Protein content of wild-type mouse lung [1-317 of 3810]

Whole lung was taken from a one-year-old wild-type female mouse for comparison with mice lacking the O-glycosylation enzyme GalNAc-T3 (Galnt3). Proteins were extracted in urea, digested with trypsin and quantified with TMTpro isobaric tags.

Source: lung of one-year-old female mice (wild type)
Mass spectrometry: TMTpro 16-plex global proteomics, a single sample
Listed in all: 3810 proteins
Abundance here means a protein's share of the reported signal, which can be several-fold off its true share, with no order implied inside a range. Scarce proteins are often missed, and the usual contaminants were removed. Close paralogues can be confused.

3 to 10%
Alb (Albumin)

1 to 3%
Cbr2 (Carbonyl reductase [NADPH] 2)
Hba (Hemoglobin subunit alpha)
Hbb-b1 (Hemoglobin subunit beta-1)

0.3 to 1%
Actb (Actin, cytoplasmic 1)
Aldh1a1 (Aldehyde dehydrogenase 1A1)
C3 (Complement C3)
Dync1h1 (Cytoplasmic dynein 1 heavy chain 1)
Fasn (Fatty acid synthase)
Flna (Filamin-A)
H2bc18 (Histone H2B type 2-B)
Hspa8 (Heat shock cognate 71 kDa protein)
Inmt (Indolethylamine N-methyltransferase)
Msn (Moesin)
Myh14 (Myosin-14)
Myh9 (Myosin-9)
Plec (Plectin)
Prdx6 (Peroxiredoxin-6)
Pzp (Pregnancy zone protein)
Selenbp1 (Methanethiol oxidase)
Serpina1a (Alpha-1-antitrypsin 1-1)
Sptan1 (Spectrin alpha chain, non-erythrocytic 1)
Sptbn1 (Spectrin beta chain, non-erythrocytic 1)
Tf (Serotransferrin)
Tln1 (Talin-1)
Vcl (Vinculin)
Vim (Vimentin)

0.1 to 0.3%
Acly (ATP-citrate synthase)
Actn1 (Alpha-actinin-1)
Actn4 (Alpha-actinin-4)
Ager (Advanced glycosylation end product-specific receptor)
Ahsg (Alpha-2-HS-glycoprotein)
Aldh2 (Aldehyde dehydrogenase, mitochondrial)
Ank1 (Ankyrin-1)
Anxa1 (Annexin A1)
Anxa2 (Annexin A2)
Anxa3 (Annexin A3)
Anxa4 (Annexin A4)
Anxa5 (Annexin A5)
Anxa6 (Annexin A6)
Apoa1 (Apolipoprotein A-I)
Apoa4 (Apolipoprotein A-IV)
Arhgdia (Rho GDP-dissociation inhibitor 1)
Atp5f1a (ATP synthase F(1) complex subunit alpha, mitochondrial)
Atp5f1b (ATP synthase F(1) complex catalytic subunit beta, mitochondrial)
Ca2 (Carbonic anhydrase 2)
Calm2 (Calmodulin-2)
Calr (Calreticulin)
Cap1 (Adenylyl cyclase-associated protein 1)
Capn2 (Calpain-2 catalytic subunit)
Cat (Catalase)
Cavin1 (Caveolae-associated protein 1)
Cavin2 (Caveolae-associated protein 2)
Cd36 (Platelet glycoprotein 4)
Ces1c (Carboxylesterase 1C)
Ces1d (Carboxylesterase 1D)
Cfl1 (Cofilin-1)
Chil3 (Chitinase-like protein 3)
Clic4 (Chloride intracellular channel protein 4)
Clic5 (Chloride intracellular channel protein 5)
Cltc (Clathrin heavy chain 1)
Col1a1 (Collagen alpha-1(I) chain)
Cp (Ceruloplasmin)
Csrp1 (Cysteine and glycine-rich protein 1)
Des (Desmin)
Dpysl2 (Dihydropyrimidinase-related protein 2)
Dstn (Destrin)
Eef1a1 (Elongation factor 1-alpha 1)
Eef2 (Elongation factor 2)
Ehd1 (EH domain-containing protein 1)
Ehd2 (EH domain-containing protein 2)
Ehd4 (EH domain-containing protein 4)
Eno1 (Alpha-enolase)
Fbn1 (Fibrillin-1)
Fga (Fibrinogen alpha chain)
Fgb (Fibrinogen beta chain)
Fgg (Fibrinogen gamma chain)
Fmo2 (Dimethylaniline monooxygenase [N-oxide-forming] 2)
Fn1 (Fibronectin)
Gc (Vitamin D-binding protein)
Gdi2 (Rab GDP dissociation inhibitor beta)
Gsn (Gelsolin)
Gstm1 (Glutathione S-transferase Mu 1)
Gstm2 (Glutathione S-transferase Mu 2)
H2ax (Histone H2AX)
H3c1 (Histone H3.1)
H4c1 (Histone H4)
Hnrnpa2b1 (Heterogeneous nuclear ribonucleoproteins A2/B1)
Hnrnpk (Heterogeneous nuclear ribonucleoprotein K)
Hnrnpu (Heterogeneous nuclear ribonucleoprotein U)
Hpx (Hemopexin)
Hsp90aa1 (Heat shock protein HSP 90-alpha)
Hsp90ab1 (Heat shock protein HSP 90-beta)
Hsp90b1 (Endoplasmin)
Hspa4 (Heat shock 70 kDa protein 4)
Hspa5 (Endoplasmic reticulum chaperone BiP)
Hspd1 (60 kDa heat shock protein, mitochondrial)
Hspg2 (Basement membrane-specific heparan sulfate proteoglycan core protein)
Icam1 (Intercellular adhesion molecule 1)
Ighm (Immunoglobulin heavy constant mu)
Igkc (Immunoglobulin kappa constant)
Iqgap1 (Ras GTPase-activating-like protein IQGAP1)
Itgb1 (Integrin beta-1)
Kng1 (Kininogen-1)
Krt19 (Keratin, type I cytoskeletal 19)
Krt7 (Keratin, type II cytoskeletal 7)
Krt8 (Keratin, type II cytoskeletal 8)
Lamb2 (Laminin subunit beta-2)
Lamc1 (Laminin subunit gamma-1)
Lcp1 (Plastin-2)
Lmna (Prelamin-A/C)
Macf1 (Microtubule-actin cross-linking factor 1, isoforms 1/2/3/4)
Mdh2 (Malate dehydrogenase, mitochondrial)
Mfap4 (Microfibril-associated glycoprotein 4)
Mug1 (Murinoglobulin-1)
Myh10 (Myosin-10)
Myl6 (Myosin light polypeptide 6)
Myo1c (Unconventional myosin-Ic)
Ncl (Nucleolin)
Ogdh (2-oxoglutarate dehydrogenase complex component E1)
P4hb (Protein disulfide-isomerase)
Pc (Pyruvate carboxylase, mitochondrial)
Pdia3 (Protein disulfide-isomerase A3)
Pfn1 (Profilin-1)
Pgk1 (Phosphoglycerate kinase 1)
Pkm (Pyruvate kinase PKM)
Plg (Plasminogen)
Por (NADPH--cytochrome P450 reductase)
Postn (Periostin)
Ppia (Peptidyl-prolyl cis-trans isomerase A)
Prdx1 (Peroxiredoxin-1)
Prdx2 (Peroxiredoxin-2)
Prx (Periaxin)
Rrbp1 (Ribosome-binding protein 1)
Rsu1 (Ras suppressor protein 1)
S100a11 (Protein S100-A11)
Scgb1a1 (Uteroglobin)
Serpina3k (Serine protease inhibitor A3K)
Serpinb6 (Serpin B6)
Serpinc1 (Antithrombin-III)
Sftpb (Pulmonary surfactant-associated protein B)
Slc4a1 (Band 3 anion transport protein)
Sod1 (Superoxide dismutase [Cu-Zn])
Spta1 (Spectrin alpha chain, erythrocytic 1)
Sptb (Spectrin beta chain, erythrocytic)
Tagln2 (Transgelin-2)
Tgm2 (Protein-glutamine gamma-glutamyltransferase 2)
Thbs1 (Thrombospondin-1)
Tkt (Transketolase)
Tppp3 (Tubulin polymerization-promoting protein family member 3)
Uba1 (Ubiquitin-like modifier-activating enzyme 1)
Vcp (Transitional endoplasmic reticulum ATPase)
Ywhae (14-3-3 protein epsilon)
Ywhaq (14-3-3 protein theta)
Ywhaz (14-3-3 protein zeta/delta)

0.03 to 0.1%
Acaa2 (3-ketoacyl-CoA thiolase, mitochondrial)
Acat1 (Acetyl-CoA acetyltransferase, mitochondrial)
Ace (Angiotensin-converting enzyme)
Acsl1 (Long-chain-fatty-acid--CoA ligase 1)
Afm (Afamin)
Agrn (Agrin)
Akap12 (A-kinase anchor protein 12)
Akr1b1 (Aldo-keto reductase family 1 member B1)
Ap1b1 (AP-1 complex subunit beta-1)
Ap2a1 (AP-2 complex subunit alpha-1)
Ap2b1 (AP-2 complex subunit beta)
Arpc2 (Actin-related protein 2/3 complex subunit 2)
Atic (Bifunctional purine biosynthesis protein ATIC)
Bcam (Basal cell adhesion molecule)
Bgn (Biglycan)
Blvrb (Flavin reductase (NADPH))
Bpgm (Bisphosphoglycerate mutase)
Ca1 (Carbonic anhydrase 1)
Cand1 (Cullin-associated NEDD8-dissociated protein 1)
Canx (Calnexin)
Cav1 (Caveolin-1)
Cbr1 (Carbonyl reductase [NADPH] 1)
Cct2 (T-complex protein 1 subunit beta)
Cct3 (T-complex protein 1 subunit gamma)
Cct4 (T-complex protein 1 subunit delta)
Cct5 (T-complex protein 1 subunit epsilon)
Cct6a (T-complex protein 1 subunit zeta)
Cct7 (T-complex protein 1 subunit eta)
Cct8 (T-complex protein 1 subunit theta)
Cdc42 (Cell division control protein 42 homolog)
Clic1 (Chloride intracellular channel protein 1)
Clu (Clusterin)
Cndp2 (Cytosolic non-specific dipeptidase)
Cnn2 (Calponin-2)
Col1a2 (Collagen alpha-2(I) chain)
Col6a1 (Collagen alpha-1(VI) chain)
Col6a2 (Collagen alpha-2(VI) chain)
Cox5b (Cytochrome c oxidase subunit 5B, mitochondrial)
Crip2 (Cysteine-rich protein 2)
Cs (Citrate synthase, mitochondrial)
Ctnna1 (Catenin alpha-1)
Ctnnb1 (Catenin beta-1)
Cyp2f2 (Cytochrome P450 2F2)
Dcn (Decorin)
Dctn1 (Dynactin subunit 1)
Ddx3x (ATP-dependent RNA helicase DDX3X)
Dlat (Dihydrolipoyllysine-residue acetyltransferase component of pyruvate dehydrogenase complex, mitochondrial)
Dsp (Desmoplakin)
Echs1 (Enoyl-CoA hydratase, mitochondrial)
Eif3a (Eukaryotic translation initiation factor 3 subunit A)
Eif4a1 (Eukaryotic initiation factor 4A-I)
Epb41l2 (Band 4.1-like protein 2)
Ephx1 (Epoxide hydrolase 1)
Eprs1 (Bifunctional glutamate/proline--tRNA ligase)
Esyt1 (Extended synaptotagmin-1)
Etfa (Electron transfer flavoprotein subunit alpha, mitochondrial)
Ezr (Ezrin)
F2 (Prothrombin)
Fabp4 (Fatty acid-binding protein, adipocyte)
Fermt2 (Fermitin family homolog 2)
Fhl1 (Four and a half LIM domains protein 1)
Flnb (Filamin-B)
Gnai2 (Guanine nucleotide-binding protein G(i) subunit alpha-2)
Gnb2 (Guanine nucleotide-binding protein G(I)/G(S)/G(T) subunit beta-2)
Gpd1 (Glycerol-3-phosphate dehydrogenase [NAD(+)], cytoplasmic)
Gpd2 (Glycerol-3-phosphate dehydrogenase, mitochondrial)
Gpi (Glucose-6-phosphate isomerase)
Gpx1 (Glutathione peroxidase 1)
Gsta3 (Glutathione S-transferase A3)
Gsto1 (Glutathione S-transferase omega-1)
Gstp1 (Glutathione S-transferase P 1)
H1-2 (Histone H1.2)
H2ac20 (Histone H2A type 2-C)
Hmgb1 (High mobility group protein B1)
Hnrnpab (Heterogeneous nuclear ribonucleoprotein A/B)
Hnrnpc (Heterogeneous nuclear ribonucleoproteins C1/C2)
Hnrnpd (Heterogeneous nuclear ribonucleoprotein D0)
Hnrnpm (Heterogeneous nuclear ribonucleoprotein M)
Hrg (Histidine-rich glycoprotein)
Hspa9 (Stress-70 protein, mitochondrial)
Hspb1 (Heat shock protein beta-1)
Hyou1 (Hypoxia up-regulated protein 1)
Idh1 (Isocitrate dehydrogenase [NADP] cytoplasmic)
Ighg1 (Ig gamma-1 chain C region, membrane-bound form)
Ighg2b (Immunoglobulin heavy constant gamma 2B)
Ilk (Scaffold protein ILK)
Immt (MICOS complex subunit Mic60)
Itga1 (Integrin alpha-1)
Itih4 (Inter alpha-trypsin inhibitor, heavy chain 4)
Kif5b (Kinesin-1 heavy chain)
Krt18 (Keratin, type I cytoskeletal 18)
Lama4 (Laminin subunit alpha-4)
Lama5 (Laminin subunit alpha-5)
Lamb1 (Laminin subunit beta-1)
Ldhb (L-lactate dehydrogenase B chain)
Lgals1 (Galectin-1)
Lmnb1 (Lamin-B1)
Lmnb2 (Lamin-B2)
Lrpprc (Leucine-rich PPR motif-containing protein, mitochondrial)
Lta4h (Leukotriene A-4 hydrolase)
Lum (Lumican)
Map4 (Microtubule-associated protein 4)
Mdh1 (Malate dehydrogenase, cytoplasmic)
Me1 (NADP-dependent malic enzyme)
Mthfd1 (C-1-tetrahydrofolate synthase, cytoplasmic)
Myh8 (Myosin-8)
Myl12b (Myosin regulatory light chain 12B)
Mylk (Myosin light chain kinase, smooth muscle)
Myo1b (Unconventional myosin-Ib)
Nid1 (Nidogen-1)
Ogn (Mimecan)
P03987 (Ig gamma-3 chain C region)
Pabpc1 (Polyadenylate-binding protein 1)
Pakap (PALM2-AKAP2 fusion protein)
Park7 (Parkinson disease protein 7 homolog)
Parva (Alpha-parvin)
Pcca (Propionyl-CoA carboxylase alpha chain, mitochondrial)
Pdhb (Pyruvate dehydrogenase E1 component subunit beta, mitochondrial)
Pdia4 (Protein disulfide-isomerase A4)
Pdia6 (Protein disulfide-isomerase A6)
Pgd (6-phosphogluconate dehydrogenase, decarboxylating)
Pls3 (Plastin-3)
Ppib (Peptidyl-prolyl cis-trans isomerase B)
Ppp2r1a (Serine/threonine-protein phosphatase 2A 65 kDa regulatory subunit A alpha isoform)
Prep (Prolyl endopeptidase)
Psma4 (Proteasome subunit alpha type-4)
Psme1 (Proteasome activator complex subunit 1)
Pygb (Glycogen phosphorylase, brain form)
Rab11b (Ras-related protein Rab-11B)
Rab1a (Ras-related protein Rab-1A)
Rack1 (Small ribosomal subunit protein RACK1)
Rap1b (Ras-related protein Rap-1b)
Rdx (Radixin)
Rnh1 (Ribonuclease inhibitor)
Rps27a (Ubiquitin-ribosomal protein eS31 fusion protein)
Samhd1 (Deoxynucleoside triphosphate triphosphohydrolase SAMHD1)
Septin7 (Septin-7)
Serpina1b (Alpha-1-antitrypsin 1-2)
Serpina1d (Alpha-1-antitrypsin 1-4)
Serpina6 (Corticosteroid-binding globulin)
Serpinf2 (Alpha-2-antiplasmin)
Sftpa1 (Pulmonary surfactant-associated protein A)
Slc25a5 (ADP/ATP translocase 2)
Stip1 (Stress-induced-phosphoprotein 1)
Sucla2 (Succinate--CoA ligase [ADP-forming] subunit beta, mitochondrial)
Taldo1 (Transaldolase)
Tcp1 (T-complex protein 1 subunit alpha)
Tjp1 (Tight junction protein 1)
Tmod3 (Tropomodulin-3)
Tpm3 (Tropomyosin alpha-3 chain)
Tpm4 (Tropomyosin alpha-4 chain)
Ttr (Transthyretin)
Tufm (Elongation factor Tu, mitochondrial)
Txn (Thioredoxin)
Vat1 (Synaptic vesicle membrane protein VAT-1 homolog)
Vdac1 (Non-selective voltage-gated ion channel VDAC1)
Vdac2 (Non-selective voltage-gated ion channel VDAC2)
Vwa5a (von Willebrand factor A domain-containing protein 5A)
Wars1 (Tryptophan--tRNA ligase, cytoplasmic)
Wdr1 (WD repeat-containing protein 1)
Xdh (Xanthine dehydrogenase/oxidase)
Ywhah (14-3-3 protein eta)

Lung holds a great deal of blood, so albumin, hemoglobin, transferrin, complement C3 and other plasma proteins rank high. Carbonyl reductase 2 and Inmt, which are typical of mouse lung, appear among the leading proteins, along with the caveolar proteins Cavin1 and Cavin2 of the alveolar and endothelial cells.